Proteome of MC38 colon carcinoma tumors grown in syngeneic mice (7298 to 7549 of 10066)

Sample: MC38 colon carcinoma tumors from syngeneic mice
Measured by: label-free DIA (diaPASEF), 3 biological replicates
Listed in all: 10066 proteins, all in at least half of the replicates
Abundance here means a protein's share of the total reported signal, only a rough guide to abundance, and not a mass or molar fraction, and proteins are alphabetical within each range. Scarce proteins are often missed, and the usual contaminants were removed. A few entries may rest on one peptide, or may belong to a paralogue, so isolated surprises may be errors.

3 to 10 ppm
Abcc9, ATP-binding cassette sub-family C member 9 [P70170]
Abcg2, Broad substrate specificity ATP-binding cassette transporter ABCG2 [Q7TMS5]
Ablim3, Actin-binding LIM protein 3 [Q69ZX8]
Acox2, Peroxisomal acyl-coenzyme A oxidase 2 [Q9QXD1]
Ahr, Aryl hydrocarbon receptor [P30561]
Akr1c13, Aldo-keto reductase family 1 member C13 [Q8VC28]
Aldh1a1, Aldehyde dehydrogenase 1A1 [P24549]
Alkbh2, DNA oxidative demethylase ALKBH2 [Q6P6J4]
Alkbh6, Probable RNA/DNA demethylase ALKBH6 [Q8K2U2]
Alox12, Polyunsaturated fatty acid lipoxygenase ALOX12 [P39655]
Ambra1, Activating molecule in BECN1-regulated autophagy protein 1 [A2AH22]
Ammecr1l, AMMECR1-like protein [Q8JZZ6]
Ankrd27, Ankyrin repeat domain-containing protein 27 [Q3UMR0]
Ap3m2, AP-3 complex subunit mu-2 [Q8R2R9]
Arg2, Arginase-2, mitochondrial [O08691]
Arl11, ADP-ribosylation factor-like protein 11 [Q6P3A9]
Arsk, Arylsulfatase K [Q9D2L1]
Art3, Ecto-ADP-ribosyltransferase 3 [Q8R2G4]
Aspa, Aspartoacylase [Q8R3P0]
Atf2, Cyclic AMP-dependent transcription factor ATF-2 [P16951]
Bag4, BAG family molecular chaperone regulator 4 [Q8CI61]
Bbx, HMG box transcription factor BBX [Q8VBW5]
Bcl2l11, Bcl-2-like protein 11 [O54918]
Bmpr1a, Bone morphogenetic protein receptor type-1A [P36895]
Bnip3l, BCL2/adenovirus E1B 19 kDa protein-interacting protein 3-like [Q9Z2F7]
Borcs8, BLOC-1-related complex subunit 8 [Q9D6Y4]
Brcc3dc, Lys-63-specific deubiquitinase BRCC36-like [Q7M757]
Btbd1, BTB/POZ domain-containing protein 1 [P58544]
Calhm6, Calcium homeostasis modulator protein 6 [Q8C9E8]
Camkk2, Calcium/calmodulin-dependent protein kinase kinase 2 [Q8C078]
Ccdc137, Coiled-coil domain-containing protein 137 [Q8R0K4]
Ccdc158, Coiled-coil domain-containing protein 158 [Q8CDI6]
Ccdc91, Coiled-coil domain-containing protein 91 [Q9D8L5]
Cdc42ep4, Cdc42 effector protein 4 [Q9JM96]
Cdc42ep5, Cdc42 effector protein 5 [Q9Z0X0]
Cdca5, Sororin [Q9CPY3]
Cdk10, Cyclin-dependent kinase 10 [Q3UMM4]
Cdk13, Cyclin-dependent kinase 13 [Q69ZA1]
Cdkn1a, Cyclin-dependent kinase inhibitor 1 [P39689]
Cep250, Centrosome-associated protein CEP250 [Q60952]
Cep43, Centrosomal protein 43 [Q66JX5]
Cfap36, Cilia- and flagella-associated protein 36 [Q8C6E0]
Chd7, Chromodomain-helicase-DNA-binding protein 7 [A2AJK6]
Cmbl, Carboxymethylenebutenolidase homolog [Q8R1G2]
Col7a1, Collagen alpha-1(VII) chain [Q63870]
Cpn2, Carboxypeptidase N subunit 2 [Q9DBB9]
Creld2, Protein disulfide isomerase Creld2 [Q9CYA0]
Cript, Cysteine-rich PDZ-binding protein [O70333]
Cwc25, Pre-mRNA-splicing factor CWC25 homolog [Q9DBF7]
Cxcr4, C-X-C chemokine receptor type 4 [P70658]
Cyp1b1, Cytochrome P450 1B1 [Q64429]
Dennd1b, DENN domain-containing protein 1B [Q3U1T9]
Dennd3, DENN domain-containing protein 3 [A2RT67]
Dnlz, DNL-type zinc finger protein [Q9D113]
Dph6, Diphthine--ammonia ligase [Q9CQ28]
Dus1l, tRNA-dihydrouridine(16/17) synthase [NAD(P)(+)]-like [Q8C2P3]
Eeig2, EEIG family member 2 [Q8BQS4]
Efcab14, EF-hand calcium-binding domain-containing protein 14 [Q8BGQ6]
Efnb2, Ephrin-B2 [P52800]
Ehhadh, Peroxisomal bifunctional enzyme [Q9DBM2]
Eif4e3, Eukaryotic translation initiation factor 4E type 3 [Q9DBB5]
Elovl1, Very long chain fatty acid elongase 1 [Q9JLJ5]
Enkd1, Enkurin domain-containing protein 1 [Q7TSV9]
F5, Coagulation factor V [O88783]
Fam107b, Protein FAM107B [Q3TGF2]
Fam118a, Protein FAM118A [Q91YN1]
Fam241a, Uncharacterized protein FAM241A [Q9CZL2]
Fam83e, Protein FAM83E [Q80XS7]
Fars2, Phenylalanine--tRNA ligase, mitochondrial [Q99M01]
Fastkd1, FAST kinase domain-containing protein 1, mitochondrial [Q6DI86]
Fblim1, Filamin-binding LIM protein 1 [Q71FD7]
Fbxl4, F-box/LRR-repeat protein 4 [Q8BH70]
Fbxl6, F-box/LRR-repeat protein 6 [Q9QXW0]
Flt1, Vascular endothelial growth factor receptor 1 [P35969]
Fmnl3, Formin-like protein 3 [Q6ZPF4]
Foxj3, Forkhead box protein J3 [Q8BUR3]
Fpr2, Formyl peptide receptor 2 [O88536]
Fstl1, Follistatin-related protein 1 [Q62356]
Gabpb1, GA-binding protein subunit beta-1 [Q00420]
Gngt2, Guanine nucleotide-binding protein G(I)/G(S)/G(O) subunit gamma-T2 [Q61017]
Gpd1, Glycerol-3-phosphate dehydrogenase [NAD(+)], cytoplasmic [P13707]
Gprasp3, G protein-coupled receptor associated sorting protein 3 [Q6PB60]
Hdac10, Polyamine deacetylase HDAC10 [Q6P3E7]
Ifnar1, Interferon alpha/beta receptor 1 [P33896]
Ifnar2, Interferon alpha/beta receptor 2 [O35664]
Ift56, Intraflagellar transport protein 56 [Q8BS45]
Igsf3, Immunoglobulin superfamily member 3 [Q6ZQA6]
Ikbke, Inhibitor of nuclear factor kappa-B kinase subunit epsilon [Q9R0T8]
Ing2, Inhibitor of growth protein 2 [Q9ESK4]
Ing4, Inhibitor of growth protein 4 [Q8C0D7]
Ing5, Inhibitor of growth protein 5 [Q9D8Y8]
Ints6l, Integrator complex subunit 6-like [Q8BND4]
Itgb3bp, Centromere protein R [Q9CQ82]
Itpk1, Inositol-tetrakisphosphate 1-kinase [Q8BYN3]
Itpripl2, Inositol 1,4,5-trisphosphate receptor-interacting protein-like 2 [Q3UV16]
Katnb1, Katanin p80 WD40 repeat-containing subunit B1 [Q8BG40]
Kctd20, BTB/POZ domain-containing protein KCTD20 [Q8CDD8]
Kdm4b, Lysine-specific demethylase 4B [Q91VY5]
Kif20b, Kinesin-like protein KIF20B [Q80WE4]
Klf13, Krueppel-like factor 13 [Q9JJZ6]
Limch1, LIM and calponin homology domains-containing protein 1 [Q3UH68]
Lrch2, Leucine-rich repeat and calponin homology domain-containing protein 2 [Q3UMG5]
Lrrc1, Leucine-rich repeat-containing protein 1 [Q80VQ1]
Lrrc14, Leucine-rich repeat-containing protein 14 [Q8VC16]
Lrrtm2, Leucine-rich repeat transmembrane neuronal protein 2 [Q8BGA3]
Lyrm9, LYR motif-containing protein 9 [Q3UN90]
Map7, Ensconsin [O88735]
Masp1, Mannan-binding lectin serine protease 1 [P98064]
Mcrip2, MAPK regulated corepressor interacting protein 2 [Q9CQB2]
Med12, Mediator of RNA polymerase II transcription subunit 12 [A2AGH6]
Mertk, Tyrosine-protein kinase Mer [Q60805]
Mfap5, Microfibrillar-associated protein 5 [Q9QZJ6]
Micall1, MICAL-like protein 1 [Q8BGT6]
Mid1ip1, Mid1-interacting protein 1 [Q9CQ20]
Mis18a, Protein Mis18-alpha [Q9CZJ6]
Mknk1, MAP kinase-interacting serine/threonine-protein kinase 1 [O08605]
Mns1, Meiosis-specific nuclear structural protein 1 [Q61884]
Ms4a6c, Membrane-spanning 4-domains subfamily A member 6C [Q99N08]
Mtbp, Mdm2-binding protein [Q8BJS8]
Mtcl3, Microtubule cross-linking factor 3 [Q6NZL0]
Mterf1b/Mterf1a, Transcription termination factor 1b, mitochondrial [B9EJ57]
Mthfd2l, Bifunctional methylenetetrahydrofolate dehydrogenase/cyclohydrolase 2, mitochondrial [D3YZG8]
Mttp, Microsomal triglyceride transfer protein large subunit [O08601]
Myct1, Myc target protein 1 [Q8R411]
Myo1d, Unconventional myosin-Id [Q5SYD0]
Mysm1, Deubiquitinase MYSM1 [Q69Z66]
Nbea, Neurobeachin [Q9EPN1]
Ncoa7, Nuclear receptor coactivator 7 [Q6DFV7]
Ndc80, Kinetochore protein NDC80 homolog [Q9D0F1]
Ndufa4l2, NADH dehydrogenase [ubiquinone] 1 alpha subcomplex subunit 4-like 2 [Q4FZG9]
Nfatc4, Nuclear factor of activated T-cells, cytoplasmic 4 [Q8K120]
Nfib, Nuclear factor 1 B-type [P97863]
Nopchap1, NOP protein chaperone 1 [Q9CX66]
Nprl3, GATOR1 complex protein NPRL3 [Q8VIJ8]
Nsun7, Putative methyltransferase NSUN7 [Q14AW5]
Nuf2, Kinetochore protein Nuf2 [Q99P69]
Ofd1, Centriole and centriolar satellite protein OFD1 [Q80Z25]
Olfml3, Olfactomedin-like protein 3 [Q8BK62]
P01675, Ig kappa chain V-VI region XRPC 44
Padi2, Protein-arginine deiminase type-2 [Q08642]
Panx1, Pannexin-1 [Q9JIP4]
Pcdh19, Protocadherin-19 [Q80TF3]
Pde2a, cGMP-dependent 3',5'-cyclic phosphodiesterase [Q922S4]
Pde7a, High affinity 3',5'-cyclic-AMP phosphodiesterase 7A [P70453]
Pdlim4, PDZ and LIM domain protein 4 [P70271]
Pdzd7, PDZ domain-containing protein 7 [E9Q9W7]
Pex2, Peroxisome biogenesis factor 2 [P55098]
Pgap3, GPI-specific phospholipase A2-like PGAP3 [A2A559]
Phf1, PHD finger protein 1 [Q9Z1B8]
Phf12, PHD finger protein 12 [Q5SPL2]
Phf20l1, PHD finger protein 20-like protein 1 [Q8CCJ9]
Phlda3, Pleckstrin homology-like domain family A member 3 [Q9WV95]
Pigl, N-acetylglucosaminyl-phosphatidylinositol de-N-acetylase [Q5SX19]
Pik3cb, Phosphatidylinositol 4,5-bisphosphate 3-kinase catalytic subunit beta isoform [Q8BTI9]
Plekhm1, Pleckstrin homology domain-containing family M member 1 [Q7TSI1]
Polr2m, DNA-directed RNA polymerase II subunit GRINL1A [Q6P6I6]
Polr3g, DNA-directed RNA polymerase III subunit RPC7 [Q6NXY9]
Pot1, Protection of telomeres protein 1 [Q91WC1]
Pradc1, Protease-associated domain-containing protein 1 [Q9D9N8]
Prorp, Mitochondrial ribonuclease P catalytic subunit [Q8JZY4]
Prrc2b, Protein PRRC2B [Q7TPM1]
Ptcd1, Pentatricopeptide repeat-containing protein 1, mitochondrial [Q8C2E4]
Ptgis, Prostacyclin synthase [O35074]
Pxmp4, Peroxisomal membrane protein 4 [Q9JJW0]
R3hcc1l, Coiled-coil domain-containing protein R3HCC1L [Q8BJM3]
R3hdm4, R3H domain-containing protein 4 [Q4VBF2]
Rab27b, Ras-related protein Rab-27B [Q99P58]
Rad18, E3 ubiquitin-protein ligase RAD18 [Q9QXK2]
Rad51, DNA repair protein RAD51 homolog 1 [Q08297]
Rapgef2, Rap guanine nucleotide exchange factor 2 [Q8CHG7]
Rfx3, Transcription factor RFX3 [P48381]
Rgl2, Ral guanine nucleotide dissociation stimulator-like 2 [Q61193]
Rhoh, Rho-related GTP-binding protein RhoH [Q9D3G9]
Ric8b, Chaperone Ric-8B [Q80XE1]
Ripk2, Receptor-interacting serine/threonine-protein kinase 2 [P58801]
Rnf115, E3 ubiquitin-protein ligase RNF115 [Q9D0C1]
Rnf145, RING finger protein 145 [Q5SWK7]
Rnf157, E3 ubiquitin ligase Rnf157 [Q3TEL6]
Rnf220, E3 ubiquitin-protein ligase Rnf220 [Q6PDX6]
Rpl22l1, Ribosomal protein eL22-like 1 [Q9D7S7]
Rpusd2, Pseudouridylate synthase RPUSD2 [Q149F1]
Rtp4, Receptor-transporting protein 4 [Q9ER80]
Sav1, Protein salvador homolog 1 [Q8VEB2]
Scai, Protein SCAI [Q8C8N2]
Scara3, Scavenger receptor class A member 3 [Q8C850]
Scnm1, Sodium channel modifier 1 [Q8K136]
Scrn3, Secernin-3 [Q3TMH2]
Selenoo, Protein adenylyltransferase SelO, mitochondrial [Q9DBC0]
Sergef, Secretion-regulating guanine nucleotide exchange factor [Q80YD6]
Sirt7, NAD-dependent protein deacetylase sirtuin-7 [Q8BKJ9]
Slc11a1, Natural resistance-associated macrophage protein 1 [P41251]
Slc25a29, Mitochondrial basic amino acids transporter [Q8BL03]
Slc25a35, Solute carrier family 25 member 35 [Q5SWT3]
Slc35a5, UDP-sugar transporter protein SLC35A5 [Q921R7]
Slc35d2, Nucleotide sugar transporter SLC35D2 [Q762D5]
Slc45a4, Solute carrier family 45 member 4 [Q0P5V9]
Slc5a6, Sodium-dependent multivitamin transporter [Q5U4D8]
Smug1, Single-strand selective monofunctional uracil DNA glycosylase [Q6P5C5]
Snx11, Sorting nexin-11 [Q91WL6]
Snx20, Sorting nexin-20 [Q9D2Y5]
Snx33, Sorting nexin-33 [Q4VAA7]
Sox13, Transcription factor SOX-13 [Q04891]
Speg, Striated muscle-specific serine/threonine-protein kinase [Q62407]
Spice1, Spindle and centriole-associated protein 1 [Q8C804]
Sppl2b, Signal peptide peptidase-like 2B [Q3TD49]
St6galnac4, Alpha-N-acetyl-neuraminyl-2,3-beta-galactosyl-1,3-N-acetyl-galactosaminide alpha-2,6-sialyltransferase [Q9R2B6]
Stard8, StAR-related lipid transfer protein 8 [Q8K031]
Stbd1, Starch-binding domain-containing protein 1 [Q8C7E7]
Stk16, Serine/threonine-protein kinase 16 [O88697]
Stk26, Serine/threonine-protein kinase 26 [Q99JT2]
Suco, SUN domain-containing ossification factor [Q8C341]
Sugp2, SURP and G-patch domain-containing protein 2 [Q8CH09]
Synpo, Synaptopodin [Q8CC35]
Tab2, TGF-beta-activated kinase 1 and MAP3K7-binding protein 2 [Q99K90]
Tceal9, Transcription elongation factor A protein-like 9 [Q9DD24]
Tdp2, Tyrosyl-DNA phosphodiesterase 2 [Q9JJX7]
Thnsl1, Threonine synthase-like 1 [Q8BH55]
Thumpd2, U6 snRNA (guanine-N(2))-methyltransferase THUMPD2 [Q9CZB3]
Tifa, TRAF-interacting protein with FHA domain-containing protein A [Q793I8]
Tmed3, Transmembrane emp24 domain-containing protein 3 [Q78IS1]
Tmem132a, Transmembrane protein 132A [Q922P8]
TMEM229B, Transmembrane protein 229B [Q8BFQ2]
Tmem256, Transmembrane protein 256 [Q5F285]
Tmem260, Protein O-mannosyl-transferase TMEM260 [Q8BMD6]
Tmem35b, Transmembrane protein 35B [Q3U0Y2]
Tmem69, Transmembrane protein 69 [Q3KQJ0]
Tmtc4, Protein O-mannosyl-transferase TMTC4 [Q8BG19]
Tppp3, Tubulin polymerization-promoting protein family member 3 [Q9CRB6]
Traf1, TNF receptor-associated factor 1 [P39428]
Traf2, TNF receptor-associated factor 2 [P39429]
Trappc14, Trafficking protein particle complex subunit 14 [Q3UTZ3]
Treml1, Trem-like transcript 1 protein [Q8K558]
Trmt10a, tRNA methyltransferase 10 homolog A [Q8C1Z8]
Trpv4, Transient receptor potential cation channel subfamily V member 4 [Q9EPK8]
Tsnax, Translin-associated protein X [Q9QZE7]
Tsr3, 18S rRNA aminocarboxypropyltransferase [Q5HZH2]
Tubb2b, Tubulin beta-2B chain [Q9CWF2]
Unkl, Putative E3 ubiquitin-protein ligase UNKL [Q5FWH2]
Usp45, Ubiquitin carboxyl-terminal hydrolase 45 [Q8K387]
Ust, Uronyl 2-sulfotransferase [Q8BUB6]
Wdr37, WD repeat-containing protein 37 [Q8CBE3]
Xpa, DNA repair protein complementing XP-A cells homolog [Q64267]
Zbed3, Zinc finger BED domain-containing protein 3 [Q9D0L1]
Zbtb7a, Zinc finger and BTB domain-containing protein 7A [O88939]
Zcchc10, Zinc finger CCHC domain-containing protein 10 [Q9CX48]
Zdhhc2, Palmitoyltransferase ZDHHC2 [P59267]
Zfand3, AN1-type zinc finger protein 3 [Q497H0]
Zfand5, AN1-type zinc finger protein 5 [O88878]
Zfyve16, Zinc finger FYVE domain-containing protein 16 [Q80U44]
Zfyve26, Zinc finger FYVE domain-containing protein 26 [Q5DU37]
Znf22, Zinc finger protein 22 [Q9ERU3]
Znf768, Zinc finger protein 768 [Q8R0T2]